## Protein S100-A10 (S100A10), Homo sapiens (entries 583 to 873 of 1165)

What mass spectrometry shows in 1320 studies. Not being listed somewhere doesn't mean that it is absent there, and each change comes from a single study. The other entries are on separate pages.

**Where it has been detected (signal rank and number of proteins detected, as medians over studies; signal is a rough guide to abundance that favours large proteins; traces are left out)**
neuroblastoma cells [no. 930 of 2300 (2 studies, 99 to 1800)]
OECM-1 cells [no. 1600 of 6700 (1 study)]
OCI-AML3 cells [no. 1200 of 4100 (1 study)]
thoracic aorta [no. 1600 of 6800 (1 study)]
WI-38 cells [no. 980 of 2500 (1 study)]
nasal epithelium ALI culture (Homo sapiens with Severe acute respiratory syndrome coronavirus 2) [no. 1300 of 4300 (1 study)]
brainstem [no. 1200 of 4000 (1 study)]
U1 cells (Homo sapiens with Human immunodeficiency virus 1) [no. 1600 of 6400 (1 study)]
intervertebral disc [no. 730 of 1400 (1 study)]
H1792 cells [no. 1100 of 2900 (1 study)]
NCH82 cells [no. 1000 of 2600 (1 study)]
SGBS preadipocytes [no. 1000 of 2600 (1 study)]
neural progenitor cells [no. 1300 of 4400 (2 studies, 760 to 1900)]
cardiac organoids [no. 1500 of 5200 (2 studies, 670 to 2300)]
UM-UC-3 cells [no. 1300 of 4100 (2 studies, 680 to 2000)]
CD8+ CAR-T cells [no. 1600 of 6400 (1 study)]
type 2 skeletal muscle fibers [no. 900 of 1900 (1 study)]
BT-474 cells [no. 1600 of 6100 (3 studies, 330 to 3200)]
nasal epithelium ALI culture [no. 1400 of 4300 (1 study)]
type 1 skeletal muscle fibers [no. 910 of 1900 (1 study)]
heart [no. 1200 of 3100 (4 studies, 64 to 1300)]
ovarian carcinoma [no. 1400 of 4400 (1 study)]
midbrain organoids [no. 1700 of 6300 (1 study)]
macrophages [no. 1300 of 3900 (1 study)]
Expi293F cells [no. 1200 of 3400 (1 study)]
intestine [no. 1100 of 2400 (2 studies, 460 to 1700)]
RERF-LC-KJ cells [no. 1300 of 3300 (1 study)]
meninges [no. 1200 of 2800 (2 studies, 750 to 1600)]
small airway [no. 1100 of 2600 (1 study)]
iPSC-derived cardiac cells [no. 1900 of 6800 (1 study)]
iris [no. 1200 of 2800 (1 study)]
HAP1 cells [no. 1900 of 7000 (12 studies, middle half 1400 to 2100)]
RMG-1 cells [no. 1100 of 2500 (1 study)]
bile [no. 1000 of 2000 (2 studies, 960 to 1100)]
urothelial tumor cells [no. 1400 of 3700 (1 study)]
nasal mucosa [no. 1100 of 2400 (2 studies, 200 to 2100)]
hippocampus [no. 1500 of 4100 (1 study)]
intervertebral disc (Homo sapiens with Mycobacterium tuberculosis) [no. 860 of 1400 (1 study)]
chronic lymphocytic leukemia cells [no. 1400 of 3600 (2 studies, 700 to 2100)]
lymphoma cell lines [no. 2200 of 9100 (1 study)]
mesangial cells [no. 1900 of 6800 (1 study)]
NT2-D1 cells [no. 1600 of 4800 (1 study)]
skull [no. 1500 of 4200 (2 studies, 1300 to 1800)]
induced regulatory T cells [no. 1400 of 3500 (1 study)]
appendix [no. 1100 of 2000 (1 study)]
cervical squamous cell carcinoma cells [no. 1900 of 6300 (1 study)]
MEG-01 cells [no. 2100 of 7300 (2 studies, 1500 to 2600)]
293T cells (Homo sapiens with Severe acute respiratory syndrome coronavirus 2) [no. 2100 of 7600 (1 study)]
KM12L4a cells [no. 1800 of 5600 (1 study)]
lung airway cells [no. 950 of 1500 (1 study)]
skin tumor [no. 2000 of 6500 (1 study)]
HepG2 cells [no. 2200 of 7800 (7 studies, 400 to 4100)]
Mono-Mac-6 cells [no. 1900 of 6000 (1 study)]
THP-1 macrophages (Homo sapiens with Vaccinia virus) [no. 2100 of 7200 (1 study)]
SaOS-2 cells [no. 1900 of 5400 (2 studies, 48 to 3700)]
CD4+ T cells [no. 2200 of 7700 (3 studies, 1200 to 4100)]
MD55A3 cells [no. 2200 of 7700 (1 study)]
1BR3-hTERT cells [no. 2200 of 7400 (1 study)]
osteosarcoma cells [no. 2200 of 7100 (1 study)]
T-REx-293 cells [no. 2200 of 7100 (2 studies, 1800 to 2600)]
THP-1 cells (Homo sapiens with Semliki Forest virus) [no. 1800 of 4900 (1 study)]
bladder cancer cell lines [no. 1800 of 4900 (1 study)]
TIG-3 cells [no. 2200 of 6700 (1 study)]
pancreas [no. 1600 of 3600 (6 studies, 58 to 2300)]
naive pluripotent stem cells [no. 1800 of 4300 (1 study)]
peripheral blood mononuclear cells [no. 2000 of 5500 (4 studies, 1500 to 2800)]
hESC-derived organoids [no. 2300 of 7200 (1 study)]
medulloblastoma [no. 2300 of 7200 (1 study)]
vertebra [no. 2000 of 5700 (1 study)]
cerebral organoids [no. 2100 of 6100 (5 studies, 1400 to 3500)]
NB4 cells [no. 2100 of 6000 (1 study)]
kidney tubulointerstitium [no. 2300 of 6800 (1 study)]
dorsolateral prefrontal cortex [no. 1500 of 2800 (1 study)]
pancreatic neuroendocrine neoplasm [no. 2300 of 7000 (1 study)]
ABC-1 cells [no. 1600 of 3300 (1 study)]
sperm [no. 2000 of 5000 (4 studies, 1000 to 2400)]
CD4+ CAR-T cells [no. 2000 of 5100 (1 study)]
hepatocytes [no. 1900 of 4500 (5 studies, 1300 to 2700)]
olfactory bulb [no. 1600 of 3000 (2 studies, 1300 to 1800)]
LGG275 astrocytoma cells [no. 2100 of 5300 (1 study)]
CD34+ hematopoietic stem/progenitor cells [no. 2400 of 7000 (1 study)]
293T cells [no. 2100 of 5400 (2 studies, 2000 to 2200)]
Huh7 cells (Homo sapiens with SARS coronavirus) [no. 2300 of 6500 (1 study)]
Burkitt lymphoma tumor [no. 2000 of 4900 (1 study)]
LX-2 cells [no. 2500 of 7300 (2 studies, 360 to 4600)]
T-ALL cells [no. 1400 of 2100 (1 study)]
SW1710 cells [no. 1500 of 2500 (1 study)]
THP-1 cells [no. 2100 of 5100 (9 studies, middle half 1200 to 2500)]
mammary epithelial and breast cancer cell lines [no. 1900 of 4300 (1 study)]
induced pluripotent stem cells [no. 2600 of 7500 (10 studies, middle half 2300 to 3500)]
RPMI-8226 cells [no. 2400 of 6200 (2 studies, 1500 to 3200)]
HEL cells [no. 2300 of 5500 (1 study)]
LM2 cells [no. 2600 of 7400 (1 study)]
HLE-B3 cells [no. 2100 of 4600 (1 study)]
MV4-11 cells [no. 2500 of 6700 (5 studies, 160 to 3100)]
LS174T cells [no. 2200 of 4700 (2 studies, 470 to 3800)]
NUGC cells [no. 1500 of 2200 (1 study)]
MRC-5 cells (Homo sapiens with Simian adenovirus Y25 with Severe acute respiratory syndrome coronavirus 2) [no. 2400 of 5900 (1 study)]
QBI-293 cells [no. 2700 of 7000 (1 study)]
MEL202 R625G-DEG cells [no. 2900 of 7900 (1 study)]
embryoid bodies [no. 2700 of 7200 (1 study)]
acute myeloid leukemia cells [no. 2100 of 4300 (1 study)]
umbilical cord blood [no. 1500 of 2200 (1 study)]
testis [no. 2500 of 5700 (1 study)]
frontal cortex [no. 2400 of 5500 (2 studies, 2100 to 2800)]
Jurkat cells [no. 2600 of 6500 (8 studies, middle half 1700 to 3700)]
ovarian clear cell carcinoma cells [no. 2600 of 6100 (1 study)]
tumor [no. 2600 of 6200 (1 study)]
bone marrow plasma cells [no. 2400 of 4900 (2 studies, 2000 to 2700)]
cortical organoids [no. 2400 of 4900 (1 study)]
UT-7 cells [no. 2600 of 5900 (1 study)]
Merkel cell carcinoma xenograft tumor (Homo sapiens with Mus musculus) [no. 3600 of 11000 (1 study)]
451Lu cells [no. 2200 of 4000 (1 study)]
U937 cells [no. 2500 of 4900 (5 studies, 1200 to 3900)]
ML-2 cells [no. 2700 of 5800 (1 study)]
dermal lymphatic endothelial cells [no. 2500 of 4600 (1 study)]
Huh7 cells (Homo sapiens with MERS coronavirus) [no. 3000 of 6900 (1 study)]
iPSC-derived neurons [no. 2900 of 6600 (3 studies, 1600 to 5700)]
bone marrow stromal stem cells [no. 2200 of 3700 (1 study)]
MM.1S cells [no. 2800 of 5900 (7 studies, 2300 to 4400)]
induced neurons [no. 3000 of 6700 (4 studies, 1500 to 4300)]
naive T cells [no. 2700 of 5400 (1 study)]
embryonic stem cells [no. 3100 of 7100 (4 studies, 1500 to 4000)]
iPSC-derived dopaminergic neurons [no. 3500 of 8800 (1 study)]
premotor cortex [no. 2300 of 3700 (1 study)]
RKO cells [no. 3000 of 6500 (6 studies, 1700 to 3500)]
LP-1 cells [no. 3500 of 8100 (1 study)]
Ewing sarcoma cells [no. 3300 of 7300 (1 study)]
stem cell-derived cardiomyocyte aggregates [no. 2500 of 4000 (1 study)]
blood neutrophils [no. 2500 of 4000 (1 study)]
OCI-AML2 cells [no. 2900 of 5200 (2 studies, 2800 to 2900)]
patient-derived glioblastoma cells [no. 2600 of 4100 (1 study)]
K029A cells [no. 3300 of 6600 (1 study)]
OCI-AML5 cells [no. 3100 of 5900 (1 study)]
VCaP cells [no. 3300 of 6300 (2 studies, 1600 to 4900)]
cerebral cortex [no. 3100 of 5500 (2 studies, 2700 to 3500)]
kidney tubules [no. 2900 of 5000 (1 study)]
Ewing sarcoma xenograft tumors (Homo sapiens with Mus musculus) [no. 3100 of 5600 (1 study)]
SIG-M5 cells [no. 3200 of 5800 (1 study)]
MM6 cells [no. 3300 of 5900 (1 study)]
22Rv1 cells [no. 3100 of 5100 (3 studies, 160 to 4100)]
MDA-MB-231-LM2 cells [no. 3400 of 5600 (1 study)]
brain [no. 3300 of 5100 (1 study)]
RS4;11 cells [no. 3600 of 5800 (1 study)]
prefrontal cortex [no. 4400 of 8500 (1 study)]
JJN-3 cells [no. 4400 of 8400 (1 study)]
NCI-H929 cells [no. 4800 of 8500 (1 study)]
SNU-423 cells [no. 4400 of 6600 (1 study)]
GSC456 glioblastoma stem cells [no. 4600 of 7000 (1 study)]
iPSC-derived neural cells [no. 5200 of 8300 (1 study)]
NALM-6 cells [no. 5400 of 8100 (1 study)]

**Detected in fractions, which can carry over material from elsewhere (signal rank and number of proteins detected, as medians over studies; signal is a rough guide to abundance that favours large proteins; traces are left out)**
SK-N-AS cells, plasma membrane [no. 3 of 4400 (1 study)]
fibroblasts, mitochondria-enriched membranes [no. 5 of 3100 (1 study)]
A549 cells, early endosomes (Homo sapiens with Influenza A virus) [no. 33 of 7400 (1 study)]
MCF10A cells, extracellular vesicles [no. 17 of 1300 (2 studies, 12 to 22)]
lung, soluble fraction [no. 23 of 2300 (1 study)]
lung, extracellular vesicles [no. 24 of 1800 (1 study)]
HUVEC, extracellular vesicles (Homo sapiens with Zika virus) [no. 21 of 660 (1 study)]
umbilical vein endothelial cells, mitochondria [no. 46 of 2900 (1 study)]
ARPE-19 cells, early endosomes [no. 50 of 2600 (1 study)]
16HBE14o- cells, microvesicles (Homo sapiens with Mycobacteroides abscessus) [no. 70 of 4500 (1 study)]
16HBE14o- cells, microvesicles [no. 66 of 3800 (1 study)]
MCF-12F cells, mitochondria [no. 53 of 2100 (1 study)]
foreskin fibroblasts, cytoplasm [no. 97 of 5900 (1 study)]
NBL-S cells, plasma membrane [no. 94 of 4800 (1 study)]
MDA-MB-231 cells, mitochondria [no. 62 of 2100 (1 study)]
U-87 MG cells, histones [no. 26 of 320 (1 study)]
MDA-MB-231 cells, cytosol [no. 100 of 4200 (1 study)]
HT-29 cells, extracellular vesicles [no. 79 of 2300 (1 study)]
virions (Human betaherpesvirus 5 with Homo sapiens) [no. 88 of 2800 (1 study)]
U2OS cells, mitochondria-enriched membranes [no. 110 of 3900 (1 study)]
amniotic fluid, extracellular vesicles [no. 100 of 3400 (3 studies, 46 to 480)]
vascular smooth muscle cells, extracellular vesicles [no. 110 of 3900 (1 study)]
LoVo cells, extracellular vesicles [no. 79 of 2000 (1 study)]
U2OS cells, mitochondrial membranes [no. 110 of 3600 (1 study)]
skin fibroblasts, extracellular vesicles [no. 42 of 520 (1 study)]
N/TERT keratinocytes, cell surface [no. 100 of 2800 (1 study)]
OVCAR-8 cells, cell surface [no. 71 of 1300 (1 study)]
glioblastoma cells, mitochondria-associated membranes [no. 210 of 7500 (1 study)]
DOK cells, migrasomes [no. 120 of 2300 (1 study)]
ARPE-19 cells, extracellular vesicles [no. 110 of 1700 (1 study)]
MDA-MB-231 cells, nucleus [no. 190 of 4600 (1 study)]
ARPE-19 cells, late endosomes [no. 140 of 2400 (1 study)]
16HBE14o- cells, extracellular vesicles [no. 97 of 1200 (1 study)]
trophectoderm stem cells, extracellular vesicles [no. 150 of 2300 (1 study)]
MHCC97L cells, culture medium [no. 100 of 1100 (1 study)]
dermal fibroblasts, microfibrils [no. 51 of 270 (1 study)]
stromal vascular fraction, extracellular vesicles [no. 62 of 390 (1 study)]
T47D cells, mitochondria [no. 140 of 2100 (1 study)]
HT-29 cells, culture medium [no. 150 of 2200 (1 study)]
engineered vascular tissue, soluble extract [no. 290 of 8100 (1 study)]
MDA-MB-231 cells, extracellular vesicles [no. 130 of 1500 (8 studies, middle half 49 to 170)]
breast adipose tissue, extracellular vesicles [no. 170 of 2300 (1 study)]
A549 cells, late endosomes (Homo sapiens with Influenza A virus) [no. 300 of 7200 (1 study)]
AC16 cells, extracellular vesicles [no. 160 of 2000 (1 study)]
iPSC-derived astrocytes, extracellular vesicles (Homo sapiens with JC polyomavirus) [no. 220 of 3600 (1 study)]
HIPEC cells, extracellular vesicles (Homo sapiens with Human betaherpesvirus 5) [no. 180 of 2300 (1 study)]
HIPEC cells, extracellular vesicles [no. 180 of 2200 (1 study)]
RL95-2 cells, extracellular vesicles [no. 140 of 1400 (1 study)]
keratinocytes, integrin adhesion complexes [no. 150 of 1500 (1 study)]
adipocytes, extracellular vesicles [no. 120 of 920 (1 study)]
iPSC-derived astrocytes, extracellular vesicles [no. 240 of 3600 (1 study)]
HBEC34-KT cells, culture medium [no. 150 of 1400 (1 study)]
endothelial cells, extracellular vesicles [no. 140 of 1100 (1 study)]
BxPC-3 cells, culture medium [no. 210 of 2600 (1 study)]
ASC52telo cells, extracellular vesicles [no. 260 of 3700 (1 study)]
A549 cells, nucleus [no. 170 of 1500 (1 study)]
myotubes, culture medium [no. 220 of 2500 (1 study)]
U2OS cells, nucleus [no. 230 of 2300 (2 studies, 96 to 360)]
LoVo cells, culture medium [no. 220 of 2100 (1 study)]
HAP1 cells, mitochondria [no. 260 of 2700 (1 study)]
palmar fascia, decellularized extracellular matrix [no. 100 of 430 (1 study)]
Caco-2 cells, extracellular vesicles [no. 210 of 1700 (1 study)]
brain microvessels, microvessels [no. 210 of 1600 (1 study)]
breast cancer cell lines, culture medium [no. 200 of 1500 (1 study)]
Caco-2 cells, culture medium [no. 250 of 2100 (2 studies, 200 to 300)]
iPSC-derived cardiac fibroblast matrix, decellularized extracellular matrix [no. 420 of 5700 (1 study)]
monocyte-derived macrophages, culture medium [no. 170 of 930 (1 study)]
appendix, lysosome-enriched fraction [no. 260 of 2100 (1 study)]
pancreatic ductal adenocarcinoma cells, secretome [no. 310 of 3100 (1 study)]
PC-3 cells, extracellular vesicles [no. 180 of 1000 (1 study)]
aortic valve, core matrisome extract [no. 160 of 740 (1 study)]
ascites, extracellular vesicles [no. 240 of 1600 (2 studies, 36 to 440)]
IMR-90 cells, insoluble fraction [no. 510 of 7300 (1 study)]
MCF-7 cells, extracellular vesicles [no. 280 of 2100 (1 study)]
brain microvascular endothelial cells, extracellular vesicles (Homo sapiens with Escherichia coli) [no. 210 of 1200 (1 study)]
iPSC-derived astrocytes, culture medium [no. 350 of 3100 (1 study)]
HCT116 cells, membranes [no. 350 of 3100 (2 studies, 50 to 650)]
COLO 205 cells, culture medium [no. 300 of 2200 (1 study)]
circulating angiogenic cells, culture medium [no. 220 of 1100 (1 study)]
skin, cellular extract [no. 250 of 1500 (1 study)]
Huh7 cells, polysomes [no. 220 of 1100 (1 study)]
HEK293 cells, extracellular vesicles [no. 180 of 770 (1 study)]
cerebral cortex, microvessels [no. 530 of 6100 (1 study)]
PANC-1 cells, extracellular vesicles [no. 340 of 2500 (1 study)]
dermis, salt-extractable matrix [no. 180 of 640 (1 study)]
IMR-90 cells, soluble fraction [no. 590 of 7100 (1 study)]
pancreatic stellate cells, cell surface [no. 300 of 1800 (1 study)]
aortic valve, extracellular vesicles [no. 220 of 900 (1 study)]
LS1034 cells, culture medium [no. 580 of 5700 (1 study)]
HCT116 cells, nucleus [no. 430 of 3100 (2 studies, 220 to 630)]
WI-26 fibroblasts, culture medium [no. 340 of 2000 (1 study)]
BEAS-2B cells, nucleus [no. 460 of 3600 (1 study)]
brain microvascular endothelial cells, extracellular vesicles [no. 370 of 2200 (2 studies, 270 to 470)]
SiHa cells, cytoplasm [no. 380 of 2200 (1 study)]
lung, insoluble fraction [no. 300 of 1400 (1 study)]
virions (Zaire ebolavirus with Homo sapiens) [no. 470 of 3300 (1 study)]
neuroblastoma xenograft, plasma membrane [no. 540 of 4300 (1 study)]
glioma cells, extracellular vesicles [no. 260 of 980 (1 study)]
skin, amyloid fibril extract [no. 360 of 1900 (1 study)]
SW480 cells, extracellular vesicles [no. 340 of 1600 (2 studies, 75 to 600)]
cardiac progenitor cells, extracellular vesicles [no. 310 of 1300 (1 study)]
MCF7 cells, membrane and organelle fraction [no. 360 of 1800 (1 study)]
umbilical vein endothelial cells, mitochondria (Homo sapiens with Acinetobacter baumannii) [no. 460 of 2600 (1 study)]
stem cells from human exfoliated deciduous teeth, culture medium [no. 420 of 2100 (1 study)]
BEAS-2B cells, cytoplasm [no. 570 of 3800 (1 study)]
HaCaT cells, culture medium [no. 330 of 1300 (1 study)]
dental pulp stem cells, culture medium [no. 440 of 2300 (1 study)]
fibroblasts, organelles [no. 760 of 6700 (1 study)]
naive pluripotent stem cells, chromatin [no. 720 of 5600 (1 study)]
adipocytes, culture medium [no. 380 of 1600 (1 study)]
fibroblasts, organelles (Homo sapiens with Murine respirovirus) [no. 810 of 6700 (1 study)]
COLO 205 cells, extracellular vesicles [no. 460 of 2100 (1 study)]
SK-N-BE(2)-C cells, plasma membrane [no. 720 of 4900 (1 study)]
NCCIT cells, membranes [no. 600 of 3400 (1 study)]
PANC-1 cells, culture medium [no. 420 of 1600 (1 study)]
mesenchymal stromal cells, extracellular vesicles [no. 490 of 2200 (1 study)]
SW480 cells, culture medium [no. 650 of 3700 (2 studies, 340 to 950)]
aorta, whole extract [no. 480 of 2000 (1 study)]
Caco-2 cells, membranes [no. 560 of 2600 (1 study)]
bone marrow mesenchymal stromal cells, culture medium [no. 490 of 1900 (1 study)]
Ewing sarcoma xenograft tumors, plasma membrane (Homo sapiens with Mus musculus) [no. 480 of 1800 (1 study)]
aorta, heparin cation exchange peak [no. 490 of 1900 (1 study)]
HCT116 cells, culture medium [no. 570 of 2400 (2 studies, 470 to 670)]
OMM2.5 cells, extracellular vesicles [no. 470 of 1600 (1 study)]
foreskin fibroblasts, nucleus [no. 790 of 4500 (1 study)]
U2OS cells, microtubule-enriched residue [no. 640 of 2800 (1 study)]
HEK293F cells, microsomes [no. 710 of 3500 (1 study)]
C91/PL cells, virions (Homo sapiens with Human T-lymphotropic virus 1) [no. 550 of 2100 (1 study)]
HEK293 cells, mitochondria [no. 710 of 3400 (5 studies, 90 to 950)]
RPE1 cells, chromatin [no. 830 of 4600 (1 study)]
LAPC-4 cells, extracellular vesicles [no. 920 of 5600 (1 study)]
HNSCC cell lines, culture medium [no. 670 of 3000 (1 study)]
Man-13 embryonic stem cells, culture medium [no. 630 of 2300 (1 study)]
PC-3 cells, membranes [no. 930 of 4600 (1 study)]
RPE1 cells, DNA-protein cross-links [no. 650 of 2200 (1 study)]
seminal plasma, extracellular vesicles [no. 660 of 2200 (1 study)]
NCI-H358 tumoroids, extracellular matrix extract [no. 700 of 2500 (1 study)]
engineered vascular tissue, ECM-enriched extract (guanidine) [no. 1300 of 7800 (1 study)]
pancreatic cancer cell lines, culture medium [no. 920 of 4100 (1 study)]
colorectal cancer cell lines, culture medium [no. 960 of 4100 (1 study)]